Golgi apparatus protein 1 (GLG1), Callithrix jacchus

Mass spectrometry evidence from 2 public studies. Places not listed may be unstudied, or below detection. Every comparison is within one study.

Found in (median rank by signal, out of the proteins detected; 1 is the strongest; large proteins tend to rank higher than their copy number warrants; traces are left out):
• testicular peritubular cells — #560 of 2200 (1 study)
• testis — #940 of 2500 (1 study)

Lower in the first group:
• bleomycin (25 µg/ml, 24 h, analysed after 10 days) vs DMSO vehicle — immortalized marmoset testicular peritubular cells (iMKTPC) in culture — 2× (n=4)